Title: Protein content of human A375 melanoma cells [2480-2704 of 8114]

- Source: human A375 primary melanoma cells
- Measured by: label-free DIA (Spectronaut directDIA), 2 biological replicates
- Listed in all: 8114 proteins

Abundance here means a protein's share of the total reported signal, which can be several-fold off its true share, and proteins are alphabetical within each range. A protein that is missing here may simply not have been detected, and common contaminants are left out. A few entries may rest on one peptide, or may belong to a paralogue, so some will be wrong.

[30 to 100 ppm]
symbol	protein id	name
AAK1	Q2M2I8	AP2-associated protein kinase 1
AAR2	Q9Y312	Protein AAR2 homolog
ABRACL	Q9P1F3	Costars family protein ABRACL
ACP2	P11117	Lysosomal acid phosphatase
ADK	P55263	Adenosine kinase
ADO	Q96SZ5	2-aminoethanethiol dioxygenase
AFG2A	Q8NB90	ATPase family gene 2 protein homolog A
AKAP17A	Q02040	A-kinase anchor protein 17A
AKAP8L	Q9ULX6	A-kinase anchor protein 8-like
ALAD	P13716	Delta-aminolevulinic acid dehydratase
ALDH1B1	P30837	Aldehyde dehydrogenase X, mitochondrial
ANKH	Q9HCJ1	Mineralization regulator ANKH
ANKRD28	O15084	Serine/threonine-protein phosphatase 6 regulatory ankyrin repeat subunit A
ANPEP	P15144	Aminopeptidase N
AP1S1	P61966	AP-1 complex subunit sigma-1A
AP1S2	P56377	AP-1 complex subunit sigma-2
AP3M1	Q9Y2T2	AP-3 complex subunit mu-1
APPL1	Q9UKG1	DCC-interacting protein 13-alpha
ARFGEF2	Q9Y6D5	Brefeldin A-inhibited guanine nucleotide-exchange protein 2
ARFIP2	P53365	Arfaptin-2
ARL1	P40616	ADP-ribosylation factor-like protein 1
ATPAF2	Q8N5M1	ATP synthase mitochondrial F1 complex assembly factor 2
ATXN2	Q99700	Ataxin-2
B2M	P61769	Beta-2-microglobulin
BAG2	O95816	BAG family molecular chaperone regulator 2
BCL2L13	Q9BXK5	Bcl-2-like protein 13
C1orf122	Q6ZSJ8	Uncharacterized protein C1orf122
CCDC50	Q8IVM0	Coiled-coil domain-containing protein 50
CCND1	P24385	G1/S-specific cyclin-D1
CDC73	Q6P1J9	Parafibromin
CDK7	P50613	Cyclin-dependent kinase 7
CDKN2AIP	Q9NXV6	CDKN2A-interacting protein
CFDP1	Q9UEE9	Craniofacial development protein 1
CHLSN	Q9BRJ6	Protein cholesin
CHRAC1	Q9NRG0	Chromatin accessibility complex protein 1
CHTOP	Q9Y3Y2	Chromatin target of PRMT1 protein
CLEC16A	Q2KHT3	Protein CLEC16A
CLPX	O76031	ATP-dependent clpX-like chaperone, mitochondrial
CMC1	Q7Z7K0	COX assembly mitochondrial protein homolog
CMSS1	Q9BQ75	Protein CMSS1
COA7	Q96BR5	Cytochrome c oxidase assembly factor 7
COL4A2	P08572	Collagen alpha-2(IV) chain
CRNKL1	Q9BZJ0	Crooked neck-like protein 1
CTDSPL2	Q05D32	CTD small phosphatase-like protein 2
CTRB1/CTRB2	P17538	Chymotrypsinogen B
CUL5	Q93034	Cullin-5
CWF19L1	Q69YN2	CWF19-like protein 1
DCK	P27707	Deoxycytidine kinase
DDX54	Q8TDD1	ATP-dependent RNA helicase DDX54
DHODH	Q02127	Dihydroorotate dehydrogenase (quinone), mitochondrial
DHX16	O60231	Pre-mRNA-splicing factor ATP-dependent RNA helicase DHX16
DHX30	Q7L2E3	ATP-dependent RNA helicase DHX30
DHX36	Q9H2U1	ATP-dependent DNA/RNA helicase DHX36
DHX37	Q8IY37	Probable ATP-dependent RNA helicase DHX37
DNAAF5	Q86Y56	Dynein axonemal assembly factor 5
DNAJC19	Q96DA6	Mitochondrial import inner membrane translocase subunit TIM14
DPM3	Q9P2X0	Dolichol-phosphate mannosyltransferase subunit 3
DYNC1LI2	O43237	Cytoplasmic dynein 1 light intermediate chain 2
ECHDC1	Q9NTX5	Ethylmalonyl-CoA decarboxylase
EHBP1	Q8NDI1	EH domain-binding protein 1
EPB41L1	Q9H4G0	Band 4.1-like protein 1
ERC1	Q8IUD2	ELKS/Rab6-interacting/CAST family member 1
ERO1B	Q86YB8	ERO1-like protein beta
FAM184B	Q9ULE4	Protein FAM184B
FBXL18	Q96ME1	F-box/LRR-repeat protein 18
FCRLA	Q7L513	Fc receptor-like A
FLOT2	Q14254	Flotillin-2
FMR1	Q06787	Fragile X messenger ribonucleoprotein 1
FYCO1	Q9BQS8	FYVE and coiled-coil domain-containing protein 1
GABARAPL2	P60520	Gamma-aminobutyric acid receptor-associated protein-like 2
GCDH	Q92947	Glutaryl-CoA dehydrogenase, mitochondrial
GDPGP1	Q6ZNW5	GDP-D-glucose phosphorylase 1
GLYR1	Q49A26	Cytokine-like nuclear factor N-PAC
GMFG	O60234	Glia maturation factor gamma
GNAI3	P08754	Guanine nucleotide-binding protein G(i) subunit alpha-3
GNPNAT1	Q96EK6	Glucosamine 6-phosphate N-acetyltransferase
GOLGA3	Q08378	Golgin subfamily A member 3
GOLT1B	Q9Y3E0	Vesicle transport protein GOT1B
GTF2A2	P52657	Transcription initiation factor IIA subunit 2
H6PD	O95479	GDH/6PGL endoplasmic bifunctional protein
HACL1	Q9UJ83	2-hydroxyacyl-CoA lyase 1
HAX1	O00165	HCLS1-associated protein X-1
HDGFL3	Q9Y3E1	Hepatoma-derived growth factor-related protein 3
HEBP1	Q9NRV9	Heme-binding protein 1
HGH1	Q9BTY7	Protein HGH1 homolog
HMOX2	P30519	Heme oxygenase 2
IGF2BP1	Q9NZI8	Insulin-like growth factor 2 mRNA-binding protein 1
IGF2R	P11717	Cation-independent mannose-6-phosphate receptor
IRGQ	Q8WZA9	Immunity-related GTPase family Q protein
JUNB	P17275	Transcription factor JunB
KIF1B	O60333	Kinesin-like protein KIF1B
KPNA2	P52292	Importin subunit alpha-1
KPNA4	O00629	Importin subunit alpha-3
L1CAM	P32004	Neural cell adhesion molecule L1
L2HGDH	Q9H9P8	L-2-hydroxyglutarate dehydrogenase, mitochondrial
LANCL2	Q9NS86	LanC-like protein 2
LARP4	Q71RC2	La-related protein 4
LARP4B	Q92615	La-related protein 4B
LLPH	Q9BRT6	Protein LLP homolog
LRRC40	Q9H9A6	Leucine-rich repeat-containing protein 40
MAN2B1	O00754	Lysosomal alpha-mannosidase
MAP1LC3B2/MAP1LC3B	A6NCE7	Microtubule-associated protein 1 light chain 3 beta 2
MAP7	Q14244	Ensconsin
MCCC1	Q96RQ3	Methylcrotonoyl-CoA carboxylase subunit alpha, mitochondrial
MDP1	Q86V88	Magnesium-dependent phosphatase 1
MEMO1	Q9Y316	Protein MEMO1
METTL13	Q8N6R0	eEF1A lysine and N-terminal methyltransferase
MICOS13	Q5XKP0	MICOS complex subunit MIC13
MIX23	Q4VC31	Protein MIX23
MRPL28	Q13084	Large ribosomal subunit protein bL28m
MRPL50	Q8N5N7	Large ribosomal subunit protein mL50
MRPS10	P82664	Small ribosomal subunit protein uS10m
MRPS14	O60783	Small ribosomal subunit protein uS14m
MRPS16	Q9Y3D3	Small ribosomal subunit protein bS16m
MRPS25	P82663	Small ribosomal subunit protein mS25
MRPS31	Q92665	Small ribosomal subunit protein mS31
MRPS35	P82673	Small ribosomal subunit protein mS35
MRPS9	P82933	Small ribosomal subunit protein uS9m
MT-ND4	P03905	NADH-ubiquinone oxidoreductase chain 4
MTA1	Q13330	Metastasis-associated protein MTA1
MYOF	Q9NZM1	Myoferlin
NAA20	P61599	N-alpha-acetyltransferase 20
NAB2	Q15742	NGFI-A-binding protein 2
NCAPH	Q15003	Condensin complex subunit 2
NCK1	P16333	SH2/SH3 adapter protein NCK1
NDRG3	Q9UGV2	Protein NDRG3
NDUFA6	P56556	NADH dehydrogenase [ubiquinone] 1 alpha subcomplex subunit 6
NDUFB7	P17568	NADH dehydrogenase [ubiquinone] 1 beta subcomplex subunit 7
NECAP2	Q9NVZ3	Adaptin ear-binding coat-associated protein 2
NELFB	Q8WX92	Negative elongation factor B
NPTN	Q9Y639	Neuroplastin
NRBP1	Q9UHY1	Nuclear receptor-binding protein
NRDC	O43847	Nardilysin
NSDHL	Q15738	Sterol-4-alpha-carboxylate 3-dehydrogenase, decarboxylating
NUP58	Q9BVL2	Nucleoporin p58/p45
OGT	O15294	UDP-N-acetylglucosamine--peptide N-acetylglucosaminyltransferase 110 kDa subunit
OPA3	Q9H6K4	Optic atrophy 3 protein
OSBPL10	Q9BXB5	Oxysterol-binding protein-related protein 10
OTUD6B	Q8N6M0	Deubiquitinase OTUD6B
PAF1	Q8N7H5	RNA polymerase II-associated factor 1 homolog
PAPOLA	P51003	Poly(A) polymerase alpha
PDXP	Q96GD0	Chronophin
PEF1	Q9UBV8	Peflin
PEX19	P40855	Peroxisomal biogenesis factor 19
PGM2L1	Q6PCE3	Glucose 1,6-bisphosphate synthase
PGM3	O95394	Phosphoacetylglucosamine mutase
PGPEP1	Q9NXJ5	Pyroglutamyl-peptidase 1
PHF6	Q8IWS0	PHD finger protein 6
PHLDB1	Q86UU1	Pleckstrin homology-like domain family B member 1
PI4K2A	Q9BTU6	Phosphatidylinositol 4-kinase type 2-alpha
PIH1D1	Q9NWS0	PIH1 domain-containing protein 1
PITPNC1	Q9UKF7	Cytoplasmic phosphatidylinositol transfer protein 1
POLR1B	Q9H9Y6	DNA-directed RNA polymerase I subunit RPA2
POLR2A	P24928	DNA-directed RNA polymerase II subunit RPB1
POLR3F	Q9H1D9	DNA-directed RNA polymerase III subunit RPC6
POP1	Q99575	Ribonucleases P/MRP protein subunit POP1
PPP1R10	Q96QC0	Serine/threonine-protein phosphatase 1 regulatory subunit 10
PPP6R3	Q5H9R7	Serine/threonine-protein phosphatase 6 regulatory subunit 3
PRRC2A	P48634	Protein PRRC2A
PRRC2B	Q5JSZ5	Protein PRRC2B
PSMD10	O75832	26S proteasome non-ATPase regulatory subunit 10
PSMG1	O95456	Proteasome assembly chaperone 1
PTPN1	P18031	Tyrosine-protein phosphatase non-receptor type 1
RABEPK	Q7Z6M1	Rab9 effector protein with kelch motifs
RABGGTA	Q92696	Geranylgeranyl transferase type-2 subunit alpha
REEP5	Q00765	Receptor expression-enhancing protein 5
RIMOC1	A6NDU8	RAB7A-interacting MON1-CCZ1 complex subunit 1
RING1	Q06587	E3 ubiquitin-protein ligase RING1
RPL7L1	Q6DKI1	Ribosomal protein uL30-like
RPS6KA1	Q15418	Ribosomal protein S6 kinase alpha-1
RUFY1	Q96T51	RUN and FYVE domain-containing protein 1
SCAF4	O95104	SR-related and CTD-associated factor 4
SCAF8	Q9UPN6	SR-related and CTD-associated factor 8
SEC11A	P67812	Signal peptidase complex catalytic subunit SEC11A
SEH1L	Q96EE3	Nucleoporin SEH1
SELENOF	O60613	Selenoprotein F
SKIC3	Q6PGP7	Superkiller complex protein 3
SLC16A1	P53985	Monocarboxylate transporter 1
SLC25A20	O43772	Mitochondrial carnitine/acylcarnitine carrier protein
SLC30A7	Q8NEW0	Zinc transporter 7
SLC35B2	Q8TB61	Adenosine 3'-phospho 5'-phosphosulfate transporter 1
SNAPIN	O95295	SNARE-associated protein Snapin
SNX4	O95219	Sorting nexin-4
SRA1	Q9HD15	Steroid receptor RNA activator 1
SREK1	Q8WXA9	Splicing regulatory glutamine/lysine-rich protein 1
SRPK2	P78362	SRSF protein kinase 2
SSH1	Q8WYL5	Protein phosphatase Slingshot homolog 1
SSR3	Q9UNL2	Translocon-associated protein subunit gamma
STAMBP	O95630	STAM-binding protein
STRN	O43815	Striatin
STX10	O60499	Syntaxin-10
STXBP1	P61764	Syntaxin-binding protein 1
STXBP3	O00186	Syntaxin-binding protein 3
SUGP2	Q8IX01	SURP and G-patch domain-containing protein 2
SUPT6H	Q7KZ85	Transcription elongation factor SPT6
SYNJ2BP	P57105	Synaptojanin-2-binding protein
TAMM41	Q96BW9	Phosphatidate cytidylyltransferase, mitochondrial
TBRG4	Q969Z0	FAST kinase domain-containing protein 4
TFB2M	Q9H5Q4	Dimethyladenosine transferase 2, mitochondrial
THOC1	Q96FV9	THO complex subunit 1
THUMPD3	Q9BV44	tRNA (guanine(6)-N(2))-methyltransferase THUMP3
TIMMDC1	Q9NPL8	Complex I assembly factor TIMMDC1, mitochondrial
TM9SF2	Q99805	Transmembrane 9 superfamily member 2
TM9SF4	Q92544	Transmembrane 9 superfamily member 4
TMED1	Q13445	Transmembrane emp24 domain-containing protein 1
TMEM87A	Q8NBN3	Transmembrane protein 87A
TOE1	Q96GM8	Target of EGR1 protein 1
TOM1L2	Q6ZVM7	TOM1-like protein 2
TOP2B	Q02880	DNA topoisomerase 2-beta
TRMT61A	Q96FX7	tRNA (adenine(58)-N(1))-methyltransferase catalytic subunit TRMT61A
UBE2O	Q9C0C9	(E3-independent) E2 ubiquitin-conjugating enzyme
UBE2R2	Q712K3	Ubiquitin-conjugating enzyme E2 R2
UBL5	Q9BZL1	Ubiquitin-like protein 5
UQCC2	Q9BRT2	Ubiquinol-cytochrome c reductase complex assembly factor 2
UTP3	Q9NQZ2	Something about silencing protein 10
UTP6	Q9NYH9	U3 small nucleolar RNA-associated protein 6 homolog
VAC14	Q08AM6	Protein VAC14 homolog
VCAM1	P19320	Vascular cell adhesion protein 1
VPS45	Q9NRW7	Vacuolar protein sorting-associated protein 45
WDR11	Q9BZH6	WD repeat-containing protein 11
WDR74	Q6RFH5	WD repeat-containing protein 74
WNK1	Q9H4A3	Serine/threonine-protein kinase WNK1
WTAP	Q15007	Pre-mRNA-splicing regulator WTAP
ZBTB8OS	Q8IWT0	Protein archease
ZC3H15	Q8WU90	Zinc finger CCCH domain-containing protein 15